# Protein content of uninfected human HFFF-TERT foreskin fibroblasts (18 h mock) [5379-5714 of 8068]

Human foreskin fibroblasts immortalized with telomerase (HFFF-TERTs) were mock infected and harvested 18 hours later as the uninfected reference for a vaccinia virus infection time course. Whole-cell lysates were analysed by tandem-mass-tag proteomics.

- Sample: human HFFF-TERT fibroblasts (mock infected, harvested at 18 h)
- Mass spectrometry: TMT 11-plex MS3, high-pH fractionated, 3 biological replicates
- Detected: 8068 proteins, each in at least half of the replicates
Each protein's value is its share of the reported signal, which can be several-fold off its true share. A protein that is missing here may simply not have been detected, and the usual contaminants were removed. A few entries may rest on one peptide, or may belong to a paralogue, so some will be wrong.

symbol,share (ppm),found_in
TST,26,3/3
ZFP36L2,26,3/3
SYPL1,26,3/3
GOSR1,26,3/3
AMD1,26,3/3
GOLPH3L,26,3/3
FIGNL1,26,3/3
CHTF18,26,3/3
TLE3,26,3/3
TLL2,26,3/3
LSM8,26,3/3
SP110,26,3/3
NFRKB,26,3/3
ABCC3,26,3/3
WWC3,26,3/3
KPNA5,26,3/3
GNG5,26,3/3
KRIT1,26,3/3
REST,26,3/3
R3HDM1,26,3/3
FUT11,26,3/3
ARID3A,26,3/3
SMURF2,26,3/3
ZYG11B,26,3/3
RAD54L2,26,3/3
PLEKHO1,26,3/3
ATG12,26,3/3
SMAD5,26,3/3
OARD1,26,3/3
LDLRAP1,26,3/3
POMP,26,3/3
CELF2,26,3/3
ARID4A,26,3/3
STAT5B,26,3/3
GPCPD1,26,3/3
UBAC2,26,3/3
CRIPT,26,3/3
FTSJ1,26,3/3
ZNF574,26,3/3
RFX1,26,3/3
NME7,26,3/3
SEMA7A,26,3/3
MEIS2,26,3/3
WDR76,26,3/3
EPHA5,26,3/3
KDM3A,26,3/3
TSR3,26,3/3
MLF2,25,2/3
HACD1,25,3/3
GTPBP2,25,3/3
SUFU,25,3/3
TRAF6,25,3/3
GNAI3,25,3/3
RPL39,25,3/3
CFAP298,25,3/3
HGH1,25,3/3
SPAG1,25,3/3
CDC34,25,3/3
N4BP1,25,3/3
CD40,25,3/3
TBP,25,2/3
VKORC1L1,25,3/3
SP2,25,3/3
NCS1,25,3/3
KDM1B,25,3/3
PPP1R9A,25,3/3
LYSMD2,25,3/3
KGD4,25,3/3
GTF3C6,25,3/3
RBMX2,25,3/3
CCDC59,25,3/3
GINS4,25,3/3
APOO,25,3/3
FAHD2A,25,3/3
YEATS2,25,3/3
SERPINB9,25,3/3
NUBPL,25,3/3
LDAH,25,3/3
UBE2S,25,3/3
SERPINF1,25,3/3
HOXA13,25,3/3
LPIN2,25,3/3
RMND1,25,3/3
TTF1,25,3/3
GAS2L1,25,3/3
PPP2CA,25,3/3
CDCA5,25,3/3
IRF3,25,3/3
DCAKD,25,3/3
RREB1,25,3/3
MRPL23,25,3/3
TNRC18,25,3/3
MBLAC2,25,3/3
ITFG1,25,3/3
ARFRP1,25,3/3
STK11IP,25,3/3
USP33,25,3/3
STK11,25,3/3
DCHS1,25,3/3
EDRF1,25,3/3
GON7,25,3/3
NPEPL1,25,3/3
PHF1,25,3/3
P2RX4,25,3/3
AGPAT4,25,3/3
WDR59,25,3/3
TSC22D2,25,3/3
KLHDC4,25,3/3
OXSM,25,3/3
DCP2,25,3/3
MEF2D,25,3/3
ISCA1,25,3/3
PLEKHA1,25,3/3
BORCS5,25,3/3
PBX3,25,3/3
EIPR1,25,3/3
MED31,25,3/3
RPS6KA4,25,3/3
TIMM8B,25,3/3
CHKB,25,3/3
THEM6,25,3/3
NRBF2,25,3/3
MID2,25,3/3
ERCC1,25,3/3
CCDC174,25,3/3
IPO13,25,3/3
CPS1,25,3/3
DTL,25,3/3
RBIS,25,2/3
LLPH,25,3/3
WDSUB1,24,3/3
POLR3C,24,3/3
CCNL2,24,3/3
MAPDA,24,3/3
LOXL4,24,3/3
PAIP2,24,3/3
CD82,24,3/3
FUNDC2,24,3/3
FEM1B,24,3/3
TMEM230,24,3/3
COX7A2,24,3/3
CNOT4,24,3/3
DCP1A,24,3/3
STX6,24,3/3
SLC39A11,24,3/3
EXOC6,24,3/3
SPRYD4,24,3/3
OTUD7A,24,3/3
IMP3,24,3/3
ZNHIT3,24,3/3
DGKZ,24,3/3
PAN3,24,3/3
SNX19,24,3/3
ABCC5,24,3/3
TMED1,24,3/3
ROBO2,24,2/3
TSR2,24,3/3
RIGI,24,3/3
ZFAND3,24,3/3
SLC30A1,24,3/3
SIVA1,24,3/3
VPS72,24,3/3
LATS1,24,3/3
KMT2C,24,3/3
TMEM35A,24,2/3
RMC1,24,2/3
SNX30,24,3/3
CAMK1,24,3/3
CARD10,24,3/3
MAP3K2,24,3/3
TPST1,24,3/3
CFAP410,24,3/3
IRF9,24,3/3
SLC26A6,24,3/3
DDHD1,24,3/3
ECSIT,24,3/3
POC1B,24,3/3
PRKCE,24,3/3
MKRN1,24,3/3
GRAMD1A,24,3/3
LRIG3,24,3/3
GTF2H4,24,3/3
HYI,24,3/3
CUSTOS,24,3/3
STX17,24,2/3
CBLB,24,3/3
MEGF6,24,3/3
MYO1D,24,3/3
CBLL1,24,3/3
NFIA,24,3/3
LPXN,24,3/3
NLGN1,24,2/3
SRXN1,24,3/3
NOA1,24,3/3
SHARPIN,24,3/3
KLF3,24,2/3
CCDC90B,24,3/3
SKA1,24,3/3
KBTBD2,24,3/3
RPP40,24,3/3
PMS1,24,3/3
SDSL,24,3/3
TNKS,24,3/3
PLEKHG2,24,3/3
STMN2,24,3/3
NFYC,24,2/3
LRCH4,24,3/3
SMARCD1,24,3/3
PRXL2B,24,3/3
CUEDC1,24,3/3
RCC1L,24,3/3
CTSK,24,3/3
MED30,24,3/3
KIF26B,24,3/3
ZNF592,24,3/3
ZDHHC3,24,2/3
UBE2D1,24,3/3
GMEB1,24,3/3
NHSL1,24,3/3
METTL16,24,3/3
HACL1,24,3/3
PGM5,24,3/3
STARD7,24,3/3
UBQLN1,24,3/3
RHBDF1,23,3/3
MOCS2,23,3/3
TP53,23,3/3
SINHCAF,23,3/3
WDR62,23,3/3
TNFAIP8,23,3/3
OVCA2,23,3/3
AAGAB,23,3/3
IP6K1,23,3/3
CKS2,23,2/3
RAB27A,23,3/3
ISOC2,23,3/3
FZD7,23,3/3
VLDLR,23,3/3
KHDC4,23,3/3
HYCC1,23,3/3
ARHGEF10L,23,3/3
METTL2A,23,3/3
STK17B,23,3/3
BUD13,23,3/3
ACSS1,23,3/3
NDUFAF7,23,3/3
DDX4,23,3/3
FGFR1OP2,23,3/3
LYST,23,3/3
RUNX2,23,3/3
SLC15A4,23,3/3
ACVR1,23,3/3
SLC30A5,23,3/3
NKIRAS2,23,3/3
MCUR1,23,3/3
ZNF451,23,3/3
POLR2L,23,3/3
LRIF1,23,3/3
ASXL2,23,3/3
ZFAND2B,23,3/3
CHPF2,23,3/3
ZCCHC3,23,3/3
FAM32A,23,3/3
RNF126,23,3/3
RIPOR2,23,3/3
IMP4,23,3/3
TTC21B,23,3/3
MLLT1,23,3/3
NSMCE2,23,3/3
BNIP3L,23,3/3
GTPBP6,23,3/3
RBM4B,23,3/3
C18orf32,23,3/3
KIFC3,23,2/3
FCGRT,23,3/3
GATB,23,3/3
ACYP1,23,3/3
DHRS1,23,3/3
MEGF8,23,3/3
PMS2,23,3/3
MBD4,23,3/3
PLEKHG3,23,3/3
CENPH,23,3/3
NDUFS5,23,3/3
PRAF2,23,3/3
MED13,23,2/3
BMI1,23,3/3
COQ8B,23,3/3
HSDL1,23,3/3
BLOC1S1,23,3/3
RMND5A,23,3/3
NFKBIB,23,3/3
LRRC8E,23,3/3
ZNF706,23,3/3
TEX30,23,3/3
RASSF3,23,3/3
RSPRY1,23,3/3
NPAT,23,3/3
LPGAT1,23,3/3
MED22,23,3/3
ATAT1,23,3/3
PPP1R11,23,3/3
GSKIP,23,3/3
PTGES,23,3/3
MED29,23,3/3
QSOX1,22,3/3
NGLY1,22,3/3
ARL2BP,22,3/3
ITM2B,22,3/3
NKAPD1,22,3/3
PIAS2,22,3/3
NDUFA13,22,3/3
GORASP1,22,3/3
ADAM12,22,3/3
UBA52,22,2/3
SEC61G,22,3/3
RBMXL1,22,3/3
CDC37L1,22,3/3
SSR2,22,2/3
TPCN1,22,3/3
ZFHX4,22,3/3
ABCD1,22,3/3
CHST14,22,3/3
CIR1,22,3/3
SLC7A6OS,22,3/3
TTC5,22,3/3
SLC23A2,22,2/3
OPHN1,22,2/3
CXorf38,22,3/3
SCAMP2,22,3/3
NAB1,22,3/3
MRPS33,22,3/3
SLC35F6,22,3/3
AFF3,22,3/3
TMEM181,22,3/3
LIN9,22,2/3